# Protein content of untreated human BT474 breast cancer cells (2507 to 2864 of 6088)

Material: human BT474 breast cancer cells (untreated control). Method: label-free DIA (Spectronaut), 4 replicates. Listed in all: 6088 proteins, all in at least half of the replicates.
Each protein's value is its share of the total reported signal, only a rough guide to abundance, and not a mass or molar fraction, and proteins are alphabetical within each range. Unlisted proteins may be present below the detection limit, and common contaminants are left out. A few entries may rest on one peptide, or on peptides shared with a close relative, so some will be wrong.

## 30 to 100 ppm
gene_name	protein
AACS	Acetoacetyl-CoA synthetase
AAMDC	Mth938 domain-containing protein
AAR2	Protein AAR2 homolog
ABAT	4-aminobutyrate aminotransferase, mitochondrial
ACOT4	Peroxisomal succinyl-coenzyme A thioesterase
ACP2	Lysosomal acid phosphatase
AFDN	Afadin
AGAP3	Arf-GAP with GTPase, ANK repeat and PH domain-containing protein 3
AGFG1	Arf-GAP domain and FG repeat-containing protein 1
AGO1	Protein argonaute-1
AGO2	Protein argonaute-2
AK6	Adenylate kinase isoenzyme 6
AKAP1	A-kinase anchor protein 1, mitochondrial
AKAP8	A-kinase anchor protein 8
ALCAM	CD166 antigen
AMOTL1	Angiomotin-like protein 1
ANAPC1	Anaphase-promoting complex subunit 1
ANKHD1	Ankyrin repeat and KH domain-containing protein 1
ANKRD40	Ankyrin repeat domain-containing protein 40
ANLN	Anillin
APPL1	DCC-interacting protein 13-alpha
AQR	RNA helicase aquarius
ARF4	ADP-ribosylation factor 4
ARGLU1	Arginine and glutamate-rich protein 1
ARHGAP35	Rho GTPase-activating protein 35
ARL2BP	ADP-ribosylation factor-like protein 2-binding protein
ARPIN	Arpin
ASCC2	Activating signal cointegrator 1 complex subunit 2
ASCC3	Activating signal cointegrator 1 complex subunit 3
ASL	Argininosuccinate lyase
ASPH	Aspartyl/asparaginyl beta-hydroxylase
ATG16L1	Autophagy-related protein 16-1
ATP5F1C	ATP synthase F(1) complex subunit gamma, mitochondrial
ATPAF2	ATP synthase mitochondrial F1 complex assembly factor 2
AURKA	Aurora kinase A
AVL9	Late secretory pathway protein AVL9 homolog
BABAM2	BRISC and BRCA1-A complex member 2
BAD	Bcl2-associated agonist of cell death
BAIAP2	BAR/IMD domain-containing adapter protein 2
BCKDHB	2-oxoisovalerate dehydrogenase subunit beta, mitochondrial
BCL7C	B-cell CLL/lymphoma 7 protein family member C
BRD4	Bromodomain-containing protein 4
BUD31	Protein BUD31 homolog
C11orf98	Uncharacterized protein C11orf98
C14orf119	Uncharacterized protein C14orf119
C17orf75	Protein Njmu-R1
C5orf22	UPF0489 protein C5orf22
CAST	Calpastatin
CBX1	Chromobox protein homolog 1
CCDC124	Coiled-coil domain-containing protein 124
CCDC47	PAT complex subunit CCDC47
CCZ1B/CCZ1	Vacuolar fusion protein CCZ1 homolog B
CD151	CD151 antigen
CD63	CD63 antigen
CD9	CD9 antigen
CDK13	Cyclin-dependent kinase 13
CDK4	Cyclin-dependent kinase 4
CDKN2AIPNL	CDKN2AIP N-terminal-like protein
CERT1	Ceramide transfer protein
CFDP1	Craniofacial development protein 1
CFL2	Cofilin-2
CHMP2A	Charged multivesicular body protein 2a
CHUK	Inhibitor of nuclear factor kappa-B kinase subunit alpha
CIAO2A	Cytosolic iron-sulfur assembly component 2A
CIT	Citron Rho-interacting kinase
CLASP1	CLIP-associating protein 1
CLMN	Calmin
CLP1	Polyribonucleotide 5'-hydroxyl-kinase Clp1
CNOT9	CCR4-NOT transcription complex subunit 9
COA6	Cytochrome c oxidase assembly factor 6 homolog
COG1	Conserved oligomeric Golgi complex subunit 1
COG6	Conserved oligomeric Golgi complex subunit 6
COG8	Conserved oligomeric Golgi complex subunit 8
COL2A1	Collagen alpha-1(II) chain
COLGALT1	Procollagen galactosyltransferase 1
COMMD10	COMM domain-containing protein 10
COMMD2	COMM domain-containing protein 2
COTL1	Coactosin-like protein
COX5B	Cytochrome c oxidase subunit 5B, mitochondrial
CPT1A	Carnitine O-palmitoyltransferase 1, liver isoform
CREBBP	CREB-binding protein
CRYL1	Lambda-crystallin homolog
CTSC	Dipeptidyl peptidase 1
CWC15	Spliceosome-associated protein CWC15 homolog
CXorf38	Uncharacterized protein CXorf38
CZIB	CXXC motif containing zinc binding protein
DBT	Lipoamide acyltransferase component of branched-chain alpha-keto acid dehydrogenase complex, mitochondrial
DCAF11	DDB1- and CUL4-associated factor 11
DCK	Deoxycytidine kinase
DCTD	Deoxycytidylate deaminase
DDX18	ATP-dependent RNA helicase DDX18
DDX41	Probable ATP-dependent RNA helicase DDX41
DECR2	Peroxisomal 2,4-dienoyl-CoA reductase [(3E)-enoyl-CoA-producing]
DHX29	ATP-dependent RNA helicase DHX29
DIP2B	Disco-interacting protein 2 homolog B
DLGAP4	Disks large-associated protein 4
DNAJA3	DnaJ homolog subfamily A member 3, mitochondrial
DOHH	Deoxyhypusine hydroxylase
DOP1B	Protein DOP1B
DPP9	Dipeptidyl peptidase 9
DPY19L3	Protein C-mannosyl-transferase DPY19L3
DSC2	Desmocollin-2
DUSP3	Dual specificity protein phosphatase 3
EGLN1	Egl nine homolog 1
EHMT2	Histone-lysine N-methyltransferase EHMT2
EIF2AK2	Interferon-induced, double-stranded RNA-activated protein kinase
EIF4E2	Eukaryotic translation initiation factor 4E type 2
EIF4EBP1	Eukaryotic translation initiation factor 4E-binding protein 1
ELL3	RNA polymerase II elongation factor ELL3
EMG1	Ribosomal RNA small subunit methyltransferase NEP1
EPDR1	Mammalian ependymin-related protein 1
ERC1	ELKS/Rab6-interacting/CAST family member 1
EXD2	Exonuclease 3'-5' domain-containing protein 2
EXOC7	Exocyst complex component 7
EXOSC7	Exosome complex component RRP42
EXOSC8	Exosome complex component RRP43
FAM98A	Protein FAM98A
FAM98C	Protein FAM98C
FBXO22	F-box only protein 22
FCSK	L-fucose kinase
GALNT3	Polypeptide N-acetylgalactosaminyltransferase 3
GALT	Galactose-1-phosphate uridylyltransferase
GAN	Gigaxonin
GATB	Glutamyl-tRNA(Gln) amidotransferase subunit B, mitochondrial
GATC	Glutamyl-tRNA(Gln) amidotransferase subunit C, mitochondrial
GCC1	GRIP and coiled-coil domain-containing protein 1
GEMIN2	Gem-associated protein 2
GLB1	Beta-galactosidase
GLMN	Glomulin
GMEB2	Glucocorticoid modulatory element-binding protein 2
GNB1	Guanine nucleotide-binding protein G(I)/G(S)/G(T) subunit beta-1
GNL3	Guanine nucleotide-binding protein-like 3
GOLGA1	Golgin subfamily A member 1
GON7	EKC/KEOPS complex subunit GON7
GRIPAP1	GRIP1-associated protein 1
GRWD1	Glutamate-rich WD repeat-containing protein 1
GSKIP	GSK3B-interacting protein
GSPT2	Eukaryotic peptide chain release factor GTP-binding subunit ERF3B
GTF2A2	Transcription initiation factor IIA subunit 2
GTF2F2	General transcription factor IIF subunit 2
H2AC21	Histone H2A type 2-B
HDAC6	Protein deacetylase HDAC6
HID1	Protein HID1
HIF1AN	Hypoxia-inducible factor 1-alpha inhibitor
HOOK1	Protein Hook homolog 1
HOXB-AS3	HOXB-AS3 peptide
HPCAL1	Hippocalcin-like protein 1
HSP90AA4P	Putative heat shock protein HSP 90-alpha A4
HYPK	Huntingtin-interacting protein K
IFI30	Gamma-interferon-inducible lysosomal thiol reductase
IFT25	Intraflagellar transport protein 25 homolog
IK	Protein Red
IKBKG	NF-kappa-B essential modulator
INTS1	Integrator complex subunit 1
INTS10	Integrator complex subunit 10
INTS13	Integrator complex subunit 13
INTS4	Integrator complex subunit 4
IRF2BP1	Interferon regulatory factor 2-binding protein 1
ITGB4	Integrin beta-4
KHDRBS3	KH domain-containing, RNA-binding, signal transduction-associated protein 3
KIAA1671	Uncharacterized protein KIAA1671
KIF2A	Kinesin-like protein KIF2A
KPNA3	Importin subunit alpha-4
LAMTOR3	Ragulator complex protein LAMTOR3
LEKR1	Protein LEKR1
LRATD2	Protein LRATD2
LSM5	U6 snRNA-associated Sm-like protein LSm5
M6PR	Cation-dependent mannose-6-phosphate receptor
MAD1L1	Mitotic spindle assembly checkpoint protein MAD1
MAD2L1	Mitotic spindle assembly checkpoint protein MAD2A
MAEA	E3 ubiquitin-protein transferase MAEA
MAGOH	Protein mago nashi homolog
MAP2K1	Dual specificity mitogen-activated protein kinase kinase 1
MAP2K3	Dual specificity mitogen-activated protein kinase kinase 3
MAPK9	Mitogen-activated protein kinase 9
MAPRE2	Microtubule-associated protein RP/EB family member 2
MB21D2	Nucleotidyltransferase MB21D2
MBD3	Methyl-CpG-binding domain protein 3
MBNL2	Muscleblind-like protein 2
MCMBP	Mini-chromosome maintenance complex-binding protein
MDC1	Mediator of DNA damage checkpoint protein 1
MED13	Mediator of RNA polymerase II transcription subunit 13
MED15	Mediator of RNA polymerase II transcription subunit 15
MED17	Mediator of RNA polymerase II transcription subunit 17
MED23	Mediator of RNA polymerase II transcription subunit 23
MEX3C	RNA-binding E3 ubiquitin-protein ligase MEX3C
MFAP1	Microfibrillar-associated protein 1
MINPP1	Multiple inositol polyphosphate phosphatase 1
MORC2	ATPase MORC2
MRPL39	Large ribosomal subunit protein mL39
MRPL44	Large ribosomal subunit protein mL44
MRPL46	Large ribosomal subunit protein mL46
MRPL49	Large ribosomal subunit protein mL49
MRPL50	Large ribosomal subunit protein mL50
MRPL53	Large ribosomal subunit protein mL53
MRPL58	Large ribosomal subunit protein mL62
MRPS11	Small ribosomal subunit protein uS11m
MRPS35	Small ribosomal subunit protein mS35
MRPS5	Small ribosomal subunit protein uS5m
MTA3	Metastasis-associated protein MTA3
MTCL2	Microtubule cross-linking factor 2
MTOR	Serine/threonine-protein kinase mTOR
MUC6	Mucin-6
MYEF2	Myelin expression factor 2
NCOR1	Nuclear receptor corepressor 1
NDUFV2	NADH dehydrogenase [ubiquinone] flavoprotein 2, mitochondrial
NEK7	Serine/threonine-protein kinase Nek7
NELFA	Negative elongation factor A
NFS1	Cysteine desulfurase
NLE1	Notchless protein homolog 1
NOB1	RNA-binding protein NOB1
NOLC1	Nucleolar and coiled-body phosphoprotein 1
NOP14	Nucleolar protein 14
NOP16	Nucleolar protein 16
NOP56	Nucleolar protein 56
NOP9	Nucleolar protein 9
NT5C3A	Cytosolic 5'-nucleotidase 3A
NUBP1	Cytosolic Fe-S cluster assembly factor NUBP1
NUMB	Protein numb homolog
NUP188	Nucleoporin NUP188
NUP37	Nucleoporin Nup37
OCIAD1	OCIA domain-containing protein 1
OGFR	Opioid growth factor receptor
ORC5	Origin recognition complex subunit 5
OSBPL8	Oxysterol-binding protein-related protein 8
PACS1	Phosphofurin acidic cluster sorting protein 1
PACSIN3	Protein kinase C and casein kinase substrate in neurons protein 3
PAF1	RNA polymerase II-associated factor 1 homolog
PAPOLA	Poly(A) polymerase alpha
PARN	Poly(A)-specific ribonuclease PARN
PCBD2	Pterin-4-alpha-carbinolamine dehydratase 2
PCIF1	mRNA (2'-O-methyladenosine-N(6)-)-methyltransferase
PCM1	Pericentriolar material 1 protein
PCTP	Phosphatidylcholine transfer protein
PDCD2L	Programmed cell death protein 2-like
PDPR	Pyruvate dehydrogenase phosphatase regulatory subunit, mitochondrial
PEG10	Retrotransposon-derived protein PEG10
PES1	Pescadillo homolog
PHKA2	Phosphorylase b kinase regulatory subunit alpha, liver isoform
PIK3C2A	Phosphatidylinositol 4-phosphate 3-kinase C2 domain-containing subunit alpha
PIP4K2A	Phosphatidylinositol 5-phosphate 4-kinase type-2 alpha
PLCB4	1-phosphatidylinositol 4,5-bisphosphate phosphodiesterase beta-4
PLCG1	1-phosphatidylinositol 4,5-bisphosphate phosphodiesterase gamma-1
PLOD1	Procollagen-lysine,2-oxoglutarate 5-dioxygenase 1
PNMT	Phenylethanolamine N-methyltransferase
POLD2	DNA polymerase delta subunit 2
POLE3	DNA polymerase epsilon subunit 3
POLR2D	DNA-directed RNA polymerase II subunit RPB4
POLR2F	DNA-directed RNA polymerases I, II, and III subunit RPABC2
POLR2I	DNA-directed RNA polymerase II subunit RPB9
POP1	Ribonucleases P/MRP protein subunit POP1
PPFIBP2	Liprin-beta-2
PPM1B	Protein phosphatase 1B
PPOX	Protoporphyrinogen oxidase
PPP1R10	Serine/threonine-protein phosphatase 1 regulatory subunit 10
PPP1R2	Protein phosphatase inhibitor 2
PPP2R5A	Serine/threonine-protein phosphatase 2A 56 kDa regulatory subunit alpha isoform
PPP4R1	Serine/threonine-protein phosphatase 4 regulatory subunit 1
PPP6R1	Serine/threonine-protein phosphatase 6 regulatory subunit 1
PRIM1	DNA primase small subunit
PRIM2	DNA primase large subunit
PRKAG1	5'-AMP-activated protein kinase subunit gamma-1
PRKAR1B	cAMP-dependent protein kinase type I-beta regulatory subunit
PRP4K	Serine/threonine-protein kinase PRP4 homolog
PRPF38A	Pre-mRNA-splicing factor 38A
PTK7	Inactive tyrosine-protein kinase 7
PTP4A2	Protein tyrosine phosphatase type IVA 2
PTPRK	Receptor-type tyrosine-protein phosphatase kappa
PURA	Transcriptional activator protein Pur-alpha
QRICH1	Transcriptional regulator QRICH1
QTRT2	Queuine tRNA-ribosyltransferase accessory subunit 2
RAB13	Ras-related protein Rab-13
RABGGTB	Geranylgeranyl transferase type-2 subunit beta
RAMAC	RNA guanine-N7 methyltransferase activating subunit
RANBP10	Ran-binding protein 10
RBBP5	Retinoblastoma-binding protein 5
RCOR3	REST corepressor 3
REEP5	Receptor expression-enhancing protein 5
RFC1	Replication factor C subunit 1
RIOX1	Ribosomal oxygenase 1
RNASEH2A	Ribonuclease H2 subunit A
ROCK2	Rho-associated protein kinase 2
RPL37	Large ribosomal subunit protein eL37
RPN1	Dolichyl-diphosphooligosaccharide--protein glycosyltransferase subunit 1
RPP25L	Ribonuclease P protein subunit p25-like protein
RPS6KA3	Ribosomal protein S6 kinase alpha-3
RPS6KA4	Ribosomal protein S6 kinase alpha-4
RTCA	RNA 3'-terminal phosphate cyclase
SAP30BP	SAP30-binding protein
SEC61B	Protein transport protein Sec61 subunit beta
SEPTIN8	Septin-8
SH3GLB1	Endophilin-B1
SKP2	S-phase kinase-associated protein 2
SLK	STE20-like serine/threonine-protein kinase
SMAD4	Mothers against decapentaplegic homolog 4
SMARCB1	SWI/SNF-related matrix-associated actin-dependent regulator of chromatin subfamily B member 1
SMCHD1	Structural maintenance of chromosomes flexible hinge domain-containing protein 1
SNX17	Sorting nexin-17
SNX5	Sorting nexin-5
SQOR	Sulfide:quinone oxidoreductase, mitochondrial
SRPK1	SRSF protein kinase 1
SRPK2	SRSF protein kinase 2
STK39	STE20/SPS1-related proline-alanine-rich protein kinase
STX16	Syntaxin-16
STX6	Syntaxin-6
STXBP1	Syntaxin-binding protein 1
SYNGR2	Synaptogyrin-2
TAB1	TGF-beta-activated kinase 1 and MAP3K7-binding protein 1
TACC3	Transforming acidic coiled-coil-containing protein 3
TACO1	Translational activator of cytochrome c oxidase 1
TAF10	Transcription initiation factor TFIID subunit 10
TBC1D24	TBC1 domain family member 24
TBK1	Serine/threonine-protein kinase TBK1
TBPL1	TATA box-binding protein-like 1
TIAL1	Nucleolysin TIAR
TIMM8A	Mitochondrial import inner membrane translocase subunit Tim8 A
TJP3	Tight junction protein ZO-3
TM9SF2	Transmembrane 9 superfamily member 2
TMEM263	Transmembrane protein 263
TP53BP1	TP53-binding protein 1
TPRKB	EKC/KEOPS complex subunit TPRKB
TRA2B	Transformer-2 protein homolog beta
TRAPPC2L	Trafficking protein particle complex subunit 2-like protein
TRAPPC3	Trafficking protein particle complex subunit 3
TRAPPC6B	Trafficking protein particle complex subunit 6B
TRIM16	Tripartite motif-containing protein 16
TRIM24	Transcription intermediary factor 1-alpha
TRRAP	Transformation/transcription domain-associated protein
TSR2	Pre-rRNA-processing protein TSR2 homolog
TXLNG	Gamma-taxilin
TXN2	Thioredoxin, mitochondrial
TXNL4A	Thioredoxin-like protein 4A
UBE2O	(E3-independent) E2 ubiquitin-conjugating enzyme
UBE4B	Ubiquitin conjugation factor E4 B
UBR5	E3 ubiquitin-protein ligase UBR5
UNG	Uracil-DNA glycosylase
UQCRC1	Cytochrome b-c1 complex subunit 1, mitochondrial
UROD	Uroporphyrinogen decarboxylase
VCPIP1	Deubiquitinating protein VCPIP1
VIRMA	Protein virilizer homolog
VPS11	Vacuolar protein sorting-associated protein 11 homolog
VPS13C	Intermembrane lipid transfer protein VPS13C
VPS33A	Vacuolar protein sorting-associated protein 33A
VPS33B	Vacuolar protein sorting-associated protein 33B
VTI1B	Vesicle transport through interaction with t-SNAREs homolog 1B
WDR13	WD repeat-containing protein 13
WIZ	Protein Wiz
WSCD1	Sialate:O-sulfotransferase 1
XPNPEP3	Xaa-Pro aminopeptidase 3
YARS2	Tyrosine--tRNA ligase, mitochondrial
YTHDF2	YTH domain-containing family protein 2
ZC3HAV1L	Zinc finger CCCH-type antiviral protein 1-like
ZFYVE19	Abscission/NoCut checkpoint regulator
ZHX2	Zinc fingers and homeoboxes protein 2
ZMYND8	MYND-type zinc finger-containing chromatin reader ZMYND8
ZNF622	Cytoplasmic 60S subunit biogenesis factor ZNF622
ZNF638	Zinc finger protein 638
ZNF813/ZNF525	Zinc finger protein 813